== MAFF – Transcription factor MafF, Homo sapiens [Q9ULX9] ==

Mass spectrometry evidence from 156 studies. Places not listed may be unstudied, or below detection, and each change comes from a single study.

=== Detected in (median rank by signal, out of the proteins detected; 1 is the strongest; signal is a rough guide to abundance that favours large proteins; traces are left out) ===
- MelJuSo cells — #940 of 6700 (1 study)
- chorionic villus — #390 of 680 (1 study)
- SK-MEL-239 cells — #1400 of 4700 (1 study)
- IMR-90 cells — #1900 of 7500 (1 study)
- placental villi — #1300 of 3200 (1 study)
- placental villi (Homo sapiens with Zika virus) — #1500 of 3200 (1 study)
- SU.86.86 cells — #2400 of 7900 (1 study)
- HLE-B3 cells — #1900 of 4600 (1 study)
- mesenchymal stem cells — #2400 of 6800 (1 study)
- SK-MEL-2 cells — #2600 of 6600 (1 study)
- THP-1 macrophages — #2500 of 5500 (3 studies, 1800 to 3900)
- HMC3 cells — #3100 of 8100 (2 studies, 2200 to 4100)
- fibroblasts (Homo sapiens with Human betaherpesvirus 5) — #3000 of 6900 (1 study)
- AC16 cells (Homo sapiens with Severe acute respiratory syndrome coronavirus 2) — #2400 of 4400 (1 study)
- MD55A3 cells — #3300 of 7700 (1 study)
- CuFi-5 cells — #2300 of 3700 (1 study)
- 451Lu cells — #2400 of 4000 (1 study)
- SK-MEL-28 cells — #4100 of 11000 (1 study)
- U2OS cells — #3800 of 8800 (2 studies, 1700 to 5900)
- monocyte-derived macrophages — #3100 of 5800 (1 study)
- Hs 578T cells — #3100 of 5800 (1 study)
- umbilical vein endothelial cells — #3100 of 5900 (3 studies, 2300 to 3300)
- LPS141 cells — #3400 of 6600 (1 study)
- A1847 cells — #2800 of 4400 (1 study)
- MDA-MB-231 cells — #3200 of 5900 (11 studies, middle half 2900 to 4000)
- blood outgrowth endothelial cells — #3900 of 8300 (1 study)
- Calu-3 cells — #3700 of 7400 (2 studies, 2800 to 4700)
- SW480 cells — #4100 of 8500 (3 studies, 2900 to 5800)
- iPSC-derived macrophages — #3300 of 5300 (1 study)
- colon organoids — #3900 of 7400 (1 study)
- KM12 cells — #3800 of 6700 (1 study)
- brain endothelial cells — #4200 of 8500 (1 study)
- prostate cancer organoids — #3900 of 7100 (1 study)
- articular chondrocytes — #3900 of 7200 (1 study)
- LP-1 cells — #4200 of 8100 (1 study)
- RKO cells — #3600 of 5900 (1 study)
- DKFZ-BT66 cells — #3500 of 5700 (1 study)
- HCT116 cells — #4300 of 8300 (5 studies, 3700 to 6700)
- RPE-1 cells — #3200 of 4600 (1 study)
- OVCAR-8 cells — #3700 of 6000 (1 study)
- A375 cells — #4300 of 8000 (5 studies, 3400 to 6000)
- KYSE-270 cells — #4400 of 8300 (1 study)
- KCNR cells — #4600 of 8700 (1 study)
- lung endothelial cells — #4500 of 8500 (1 study)
- HUVEC — #4200 of 7500 (4 studies, 3100 to 5500)
- HepG2 cells — #4500 of 8400 (4 studies, 2500 to 6000)
- MIA PaCa-2 cells — #4300 of 7700 (2 studies, 4000 to 4700)
- aortic endothelial cells — #4600 of 8600 (1 study)
- fibroblasts — #4300 of 7300 (3 studies, 4100 to 4600)
- AC16 cells — #4000 of 6500 (2 studies, 4000 to 4100)
- luminal progenitor cells — #3900 of 5800 (1 study)
- liver endothelial cells — #4600 of 8400 (1 study)
- DKFZ-BT40 cells — #3800 of 5600 (1 study)
- fibroblasts (Homo sapiens with Murine respirovirus) — #4400 of 7300 (1 study)
- SNU-C5 cells (Homo sapiens with Escherichia coli) — #5000 of 9100 (1 study)
- THP-1 macrophages (Homo sapiens with Vaccinia virus) — #4500 of 7200 (1 study)
- HT-1080 cells — #4900 of 8500 (2 studies, 4100 to 5600)
- endothelial colony forming cells — #4800 of 8300 (1 study)
- MCF10A cells — #4900 of 8300 (2 studies)
- HPAC cells — #4200 of 6100 (1 study)
- microglia — #4600 of 7200 (1 study)
- kidney endothelial cells — #5000 of 8500 (1 study)
- MAST109 cells — #5000 of 8700 (1 study)
- tumor — #4300 of 6200 (1 study)
- Huh7 cells — #4900 of 8200 (5 studies, 3500 to 6600)
- cardiac endothelial cells — #5000 of 8400 (1 study)
- VL-17A cells — #4200 of 6100 (1 study)
- SW1463 cells — #5100 of 8600 (1 study)
- embryoid bodies — #5200 of 8900 (1 study)
- SNU-C5 cells — #4900 of 8000 (1 study)
- prostate cancer cells — #5400 of 9600 (1 study)
- MDA-MB-468 cells — #5200 of 8800 (2 studies, 4600 to 5700)
- CD4+ T cells — #4900 of 7700 (1 study)
- BT-549 cells — #4700 of 7000 (1 study)
- HFFF-TERT fibroblasts (Homo sapiens with Human betaherpesvirus 5) — #5000 of 7800 (1 study)
- MCF7 cells — #4700 of 6900 (1 study)
- HT-29 cells — #4900 of 7100 (4 studies, 2100 to 6000)
- Huh7 cells (Homo sapiens with Severe acute respiratory syndrome coronavirus 2) — #5200 of 7600 (1 study)
- HFFF-TERT fibroblasts (Homo sapiens with human cytomegalovirus) — #5100 of 7300 (1 study)
- induced neurons — #5400 of 8100 (2 studies, 4100 to 6800)
- PC-3 cells — #5800 of 9000 (1 study)
- PANC-1 cells — #5500 of 7800 (1 study)
- DLD-1 cells — #6000 of 9300 (2 studies, 5800 to 6100)
- Mast97 cells — #5800 of 8700 (1 study)
- PSN1 cells — #5900 of 8900 (1 study)
- SH-SY5Y cells — #6000 of 9200 (2 studies, 5500 to 6400)
- 1321N1 cells — #6800 of 11000 (1 study)
- LS180 cells — #7000 of 11000 (1 study)

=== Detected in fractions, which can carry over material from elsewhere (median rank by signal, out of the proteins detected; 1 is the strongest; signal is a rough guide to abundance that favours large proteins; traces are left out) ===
- MDA-MB-231 cells, nucleus — #940 of 4600 (1 study)
- IMR-90 cells, soluble fraction — #1400 of 7100 (1 study)

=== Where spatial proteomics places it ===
- nucleus — NCI-H1568 cells
- nucleus, including speckles — HCC827 cells

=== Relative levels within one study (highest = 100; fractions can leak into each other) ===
- urinary tract cancer cells 100, autonomic ganglia cancer cell lines 81, skin cancer cell lines 80, pancreas cancer cell lines 79, down to bone cancer cell lines 23
- BT-549 cells 100, HCC1569 cells 68, HCC1954 cells 60, HCC1937 cells 50, down to LCC2 cells 25
- SUM149PT cells 100, HCC1143 cells 50, BT-20 cells 44, MDA-MB-157 cells 29, down to T47D cells 15
- SK-MEL-3 cells 100, G-361 cells 42, SK-MEL-1 cells 35, SH-4 cells 28, down to A375 cells 9
- TMD5 cells 100, KOPN-8 cells 79, MHH-CALL-2 cells 74, TALL-104 cells 66, down to RPMI-8402 cells 23
- SU.86.86 cells 100, KYSE-270 cells 25, COR-L24 cells 2, TT cells 2
- PH5CH hepatocytes 100, HuH-6 cells 54, HLE cells 54, Huh7 cells 54, down to HuH-1 cells 25
- PH5CH-LTm cells 100, PH5CH cells 91, PH5CM-LTb1 cells 84, HLE cells 49, down to HuH-1 cells 23
- GIN8 cells 100, astrocytes 59, GIN28 cells 44, GIN31 cells 42
- fractions of neural stem cells: nucleus 100, whole 35, cytosol 12

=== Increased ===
- human 22Rv1 prostate cancer cells; long-term zinc treatment vs untreated: 2.3× (n=3)
- human 22Rv1 prostate cancer cells; PeS-9 (4 µM, 4 h) vs DMSO vehicle: 1.9× (n=3)
- human 22Rv1 prostate cancer cells; PeS-9 (4 µM, 48 h) vs DMSO vehicle: 3× (n=3)
- human A1847 ovarian cancer cells; dBET6-resistant vs parental: 1.8× (n=4)
- human A375 melanoma cells; gemcitabine (20 nM, 24 h) vs untreated: 2.1× (n=3)
- human A549 cells; NS1 G184R vs NS1 G184 virus (dsRNA-binding mutant, F103/M106 background): quantified only in dsRBD mutant FM G184R (n=6)
- primary human brain astrocytes cultured from healthy cortical tissue; SARS-CoV-2 infection vs mock: 1.7× (n=3)
- primary human brain astrocytes cultured from healthy cortical tissue; HIV-1 and SARS-CoV-2 co-infection vs mock: 1.7× (n=3)
- primary normal human bronchial epithelial cells (NHBE) grown in culture; DZNep vs vehicle, SARS-CoV infected: 1.7× (n=6)
- primary normal human bronchial epithelial cells (NHBE) grown in culture; SARS-CoV-2 infection vs mock, both vehicle-treated: 1.6× (n=6)
- human Caco-2 cells; TNFa-mix vs untreated: 2.6× (n=6)
- human Calu-3 lung adenocarcinoma cells; ancestral SARS-CoV-2 (7 days) vs UV-inactivated ancestral virus: 1.4× (n=3)
- human Calu-3 lung adenocarcinoma cells; ancestral SARS-CoV-2 (7 days) vs not infected: 1.4× (n=3)
- human Calu-3 lung adenocarcinoma cells; alpha variant SARS-CoV-2 (7 days) vs not infected: 1.5× (n=3)
- differentiated epithelial cells of human colon organoids grown in vitro vs stem cells of human colon organoids grown in vitro; differentiated cells vs stem cells: 1.7× (n=3)
- primary human coronary artery endothelial cells cultured for 7 days; 1% O2 vs 20% O2 for 7 days: 1.6× (n=5)
- CT5-3hTERT cancer-associated fibroblast spheroids; everolimus vs DMSO: 1.7× (n=3)
- CT5-3hTERT cancer-associated fibroblast spheroids; omipalisib vs DMSO: 1.8× (n=3)
- cultured human cells (FamC set); Torin plus ATR inhibitor vs Torin alone: 1.4× (n=4)
- cultured human cells (FamB set); Torin vs DMSO: 1.8× (n=4)
- embryoid bodies differentiated from human HS980 embryonic stem cells vs human HS980 embryonic stem cells; embryoid body differentiation vs undifferentiated stem cells: 1.9× (n=3)
- microdissected parenchymal regions of pancreas from pancreatic ductal adenocarcinoma patients; neoplastic parenchyma vs histologically healthy acinar parenchyma: 5.8× (n=9)
- human fibroblast cells; Sendai virus (8 h) vs uninfected: 1.3× (n=2)
- human HAP1 wild-type cells; IFNγ vs untreated: 1.5× (n=3)
- human HCT116 colorectal cancer cells; BRG1 knockout after 8 months vs early time point: 1.6× (n=2)
- human HCT-116 colon cancer cells; CB039 (24 h) vs DMSO: 2.3× (n=4)
- human HCT116 cells with auxin-inducible degron-tagged UPF1; auxin-induced UPF1 depletion (6 h) vs DMSO: 1.9× (n=4)
- human HCT116 cells with auxin-inducible degron-tagged UPF1; auxin-induced UPF1 depletion (12 h) vs DMSO: 2.4× (n=3)
- human HCT116 cells with auxin-inducible degron-tagged UPF1; auxin-induced UPF1 depletion (15 h) vs DMSO: 2.6× (n=5)
- human HCT116 cells with auxin-inducible degron-tagged UPF1; auxin-induced UPF1 depletion (18 h) vs DMSO: 3× (n=5)
- human HCT116 cells with auxin-inducible degron-tagged UPF1; auxin-induced UPF1 depletion (24 h) vs DMSO: 3.2× (n=4)
- human HEK293 wild-type cells; hypoxia (1% O2, 1 week) vs normoxia (21% O2): quantified only in Hypoxia (n=3)
- human HEK293T cells; miR-34a vs negative control siRNA: 1.4× (n=5)
- human HEK293T cells; MG132 vs DMSO in complete medium: 6.1× (n=4)
- human HEK293T cells; MLN4924 vs DMSO in complete medium: 3.5× (n=4)
- human HEK293T cells; MG132 vs DMSO in cysteine-free medium: 6.4× (n=4)
- human HEK293T cells; MLN4924 vs DMSO in cysteine-free medium: 2.4× (n=4)
- human HepG2 hepatoma cells; acetaminophen plus interleukin-6 vs interleukin-6 alone: 1.7× (n=3)
- human HepG2 hepatoma cells; diclofenac plus interleukin-6 vs interleukin-6 alone: 1.7× (n=3)
- human HFF-1 foreskin fibroblasts; HCMV infection (48 h) vs mock, in wild-type cells: 2.5× (n=4)
- human HFF-1 foreskin fibroblasts; HCMV infection (72 h) vs mock, in ZAP knockout cells: 1.9× (n=4)
- human HMC3 microglial cells; narciclasine (24 h) vs DMSO: 3.8× (n=3)
- human HMC3 microglial cells; Torin2 (24 h) vs DMSO: 2.2× (n=3)
- human HT-1080 fibrosarcoma cells; elesclomol with CuCl2 vs vehicle (DMSO): 1.9× (n=3)
- human HT-1080 cells; NCGC-6782 (1 µM, 24 h) vs DMSO: 2× (n=4)
- human HT-29 colorectal adenocarcinoma cells; 50 µM mitragynine (24 h) vs DMSO vehicle: 2.5× (n=5)
- human hTERT-RPE-1 cells synchronised with palbociclib; 6 h (S phase) vs 0 h after release from palbociclib arrest: 1.7× (n=2)
- human hTERT-RPE-1 cells synchronised with palbociclib; 10 h (G2) vs 0 h after release from palbociclib arrest: 1.7× (n=2)
- human Huh7 hepatoma cells; 10 mM FAC with copper vs untreated: 2.2× (n=4)
- human Huh7 hepatoma cells; 10 mM FAC with copper vs 10 mM FAC alone: 1.5× (n=4)
- human IMR90 lung fibroblasts; 8 uM Bortezomib (4 h) vs untreated, proliferative cells: 1.8× (n=4)
- human IMR90 lung fibroblasts; 8 uM Bortezomib (4 h) vs untreated, senescent cells: 2× (n=4)
- human iPSC-derived macrophages (KOLF2 line) differentiated in culture; LPS (6 h) vs unstimulated: 3.4× (n=3)
- human JMSU1 bladder cancer cells; erdafitinib-resistant vs parental: 3.2× (n=3)
- human K562 leukemia cells; CDS2 knockout vs control sgRNA: 2.2× (n=4)
- human KASUMI-2 acute lymphoblastic leukemia cells; triciribine (24 h) vs DMSO (24 h): 1.8× (n=4)
- human LX-2 hepatic stellate cell line lysates; TGF-β1 vs untreated: 2.3× (n=6)
- IL-2 expanded human MAIT cells isolated from blood and cultured; stimulation (anti-CD3/CD28, IL-12, IL-18, 18 h) vs IL-2 only: 3.9× (n=4)
- human MCF-7 breast cancer cells FACS-sorted from 3D spheroids; co-culture with neural progenitor cells vs spheroids alone: 2.2× (n=4)
- human MD55A3 melanoma cells; IFNγ (250 U/ml, 48 h) vs untreated: 5.1× (n=2)
- human MDA-MB-231 triple-negative breast cancer cells; TR-57 (150 nM, 48 h) vs DMSO vehicle: 3.3× (n=11)
- human MDA-MB-468 breast cancer cells; CD44 siRNA knockdown vs control: 1.3× (n=3)
- CD14+ monocytes purified from human peripheral blood and cultured 4 h in RPMI with 5% FCS; LPS (100 ng/ml, 4 h) vs unstimulated: 4.8× (n=5)
- human NCI-H1944 lung adenocarcinoma cells; IFN-γ (48 h) vs no IFN-γ, both with PTP4A1 siRNA: 1.3× (n=3)
- human NCI-H2030 lung cancer cells; CDS2 knockout vs control sgRNA: 3× (n=4)
- human OV231 ovarian cancer cells; wheldone (1 µM, 24 h) vs DMSO: 1.6× (n=3)
- human OVCAR3 ovarian cancer cells; wheldone (1 µM, 24 h) vs DMSO: 3.3× (n=3)
- human OVCAR-8 ovarian cancer cells; ATG9A knockout vs sgGAL4 control: 1.6× (n=3)
- human PANC-1 pancreatic carcinoma cells; vvDD-IL2 vaccinia virus infection vs mock: 1.5× (n=4)
- human PaTu-8902 pancreatic cancer cells; 500 nM brequinar (7 days) vs DMSO: 2.3× (n=3)
- human PaTu-8902 pancreatic cancer cells; 5 uM brequinar (7 days) vs DMSO: 2× (n=3)
- human induced pluripotent stem cell-derived retinal pigment epithelium monolayers; 12 h after enzymatic dissociation vs undissociated monolayer: 3.1× (n=3)
- human induced pluripotent stem cell-derived retinal pigment epithelium monolayers; 48 h after enzymatic dissociation vs undissociated monolayer: 1.5× (n=3)
- in vitro differentiated human SGBS adipocytes; 10 µM TBBPA vs DMSO (8 days): 6.2× (n=4)
- in vitro differentiated human SGBS adipocytes; 10 µM TCBPA vs DMSO (8 days): 2.2× (n=4)
- human SKBR3 cells; 10-fold excess cysteine vs complete medium (24 h): 2.1× (n=3)
- human SK-N-BE2 neuroblastoma cells; VZV infection (48 h) vs uninfected: 2.3× (n=12)
- human SKOV3-IP1 ovarian cancer cells; 500 nM decitabine vs untreated: 2.8× (n=3)
- human SW1222 colorectal cancer cells; hypoxia vs normoxia, both at pH 6.4: 1.9× (n=3)
- human SW1222 colorectal cancer cells; acidic pH 6.4 vs pH 7.4, both in hypoxia: 1.6× (n=3)
- PMA-differentiated human THP-1 cells expressing dCas9-KRAB (CRISPRi); LPS (100 ng/ml, 8 h) vs unstimulated: 1.6× (n=6)
- human U1 promonocytic cells latently infected with HIV-1; prostratin vs untreated: 2.1× (n=3)
- human U1 promonocytic cells latently infected with HIV-1; DON plus prostratin vs untreated: 1.9× (n=3)
- human U-2 OS osteosarcoma cells; CPSF6 knockdown vs non-silencing control, both at 32 °C: 1.6× (n=4)
- chromatin fraction of human U2OS cells; H2O2 (60 min) vs untreated: 3× (n=4)
- human U937 promonocytic cells; prostratin vs untreated: 1.5× (n=3)
- human U937 promonocytic cells; DON plus prostratin vs untreated: 1.6× (n=3)
- human VL-17A cells (HepG2 derivative overexpressing alcohol dehydrogenase and CYP2E1); 100 mM ethanol for 48 h vs untreated: 2.1× (n=5)

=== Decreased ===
- human 22Rv1 prostate cancer cells vs human RWPE-1 benign prostate epithelial cells; 22Rv1 prostate cancer cells vs benign RWPE-1 cells, both in MEM: 2.1× (n=3)
- human A375 melanoma cells; gemcitabine plus JNK-IN-8 vs gemcitabine alone: 1.5× (n=3)
- human A375 melanoma cells; vemurafenib (24 h) vs untreated: 3.1× (n=3)
- human Calu-3 cells; SARS-CoV-2 infection (24 h) vs mock: 1.3× (n=3)
- human HEK293T cells; cysteine-free medium vs complete medium (24 h): 1.9× (n=4)
- human Hs578T breast cancer cells; CD44 siRNA knockdown vs control: 1.8× (n=3)
- NP-40-soluble fraction of human IMR90 lung fibroblasts; replicative senescent vs proliferative: 2× (n=4)
- NP-40-soluble fraction of human IMR90 lung fibroblasts; replicative senescent vs proliferative, both ATP-supplemented: 1.5× (n=4)
- total lysate of human IMR90 lung fibroblasts; replicative senescent vs proliferative: 1.7× (n=4)
- proliferative early-passage human IMR90 lung fibroblasts; DMAG-17 (3 days) vs untreated: 4.2× (n=3)
- human induced pluripotent stem cells 201B7 vs human dermal fibroblasts HDF1388 in culture; iPSC 201B7 vs parental dermal fibroblasts: 2.2× (n=3)
- human induced pluripotent stem cells differentiated into keratinocytes in culture; passage 0 vs day 17 of differentiation: 1.9× (n=5)
- human LNCaP prostate cancer cells vs human RWPE-1 benign prostate epithelial cells; LNCaP prostate cancer cells vs benign RWPE-1 cells, both in MEM: quantified only in RWPE-1 MEM (n=3)
- human MDA-MB-231 breast cancer cells; palbociclib (7 days) vs DMSO, in serum-containing medium: 1.9× (n=2)
- human MDA-MB-231 breast cancer cells; palbociclib (7 days) vs DMSO, serum-free medium for the last 24 h: 1.8× (n=3)
- human MDA-MB-231 triple-negative breast cancer cells; radioresistant vs parental (radiosensitive): 1.6× (n=3)
- human NCI-H660 cells; compound T (48 h) vs DMSO: 1.7× (n=3)
- human PANC-1 pancreatic cancer cells; RMC-7977 (24 h) vs DMSO: 7.2× (n=3)
- human PANC-1 pancreatic cancer cells; RMC-7977 (168 h) vs DMSO: 6.2× (n=3)
- human RD-ES Ewing sarcoma cells with doxycycline-inducible EWSR1-FLI1 shRNA; doxycycline-induced EWSR1-FLI1 knockdown vs untreated: 35× (n=3)
- human RWPE-1 benign prostate epithelial cells; KSFM vs MEM culture medium in RWPE-1 cells: 2.2× (n=3)
- human SH-SY5Y neuroblastoma cells; differentiation for 10 days vs undifferentiated, wild type: quantified only in WT undifferentiated (n=3)
- human SUM159 breast cancer cells; MZ1-resistant vs parental: 1.6× (n=4)
- PMA-differentiated human THP-1 macrophages; MVA infection (12 h) vs mock-infected (12 h): 1.3× (n=2)
- human UM-Chor1 chordoma cells expressing Cas9; TBXT-inhibiting DARPin D4 vs control DARPin E3_5, both with non-targeting sgRNA: 2.1× (n=3)
- human UM-Chor1 chordoma cells expressing Cas9; TBXT-inhibiting DARPin D4 vs control DARPin E3_5, both with IGFBP3 knockout: 2.1× (n=3)

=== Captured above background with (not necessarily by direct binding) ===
- streptavidin pull-downs of biotinylated proteins from human HEK293T cells expressing miniTurbo fusions; MAFG miniTurbo pull-down (DMSO) vs NLS-miniTurbo control: quantified only in MAFG DMSO (n=2)
- DNA-bait pull-downs from extracts of human acute leukemia cells; wild-type consensus motif bait vs mutated consensus motif bait: 4.4× (n=4)
- streptavidin pull-downs from human cells with doxycycline-induced NRAS Q61R expression after 14 days of senescence induction; 673A-MA probe pull-down vs DMSO no-probe control: 8.8× (n=4)
- streptavidin pull-downs from human U2OS Flp-In T-REx cells expressing TurboID fusions, induced with tetracycline for 24 h; TurboID-Δ40p53α pull-down vs TurboID alone: quantified only in Δ40p53α (n=3)

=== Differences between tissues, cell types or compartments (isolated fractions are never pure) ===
- Homo sapiens CD4+ T cells; nucleus vs cytosol, resting cells: 35× higher (n=3)
- Homo sapiens; HepG2 cells vs PH5CH hepatocytes: 2.9× lower (n=3)
- Homo sapiens; HLE cells vs PH5CH hepatocytes: 1.8× lower (n=3)
- Homo sapiens; HUVECs vs iPSCs: 4.9× higher (n=3)
- human neural stem cells; nucleus vs whole cell input: 2.7× higher (n=4)
- human neural stem cells; nucleus vs cytosol: 8.1× higher (n=4)

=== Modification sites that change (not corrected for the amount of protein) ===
- K9 acetylation (Q9ULX9): human HAP1 cells; MS-275 (3 µM, 24 h) vs untreated: 2.3× higher (n=3)
- K9 acetylation (Q9ULX9): human HAP1 cells; HDAC3 knockout with catalytically inactive HDAC3 vs wild type: 2.4× higher (n=3)
- S18 phosphorylation (Q9ULX9): human cardiac myocytes (HCM) in culture; 10% serum (10 min) vs untreated: 12× higher (n=4)
- T143 phosphorylation (Q9ULX9): human OVCAR5 ovarian cancer cells; cisplatin for 24 h vs untreated, V5-CT45 cells: quantified only in CT45 cisplatin 24h (n=4)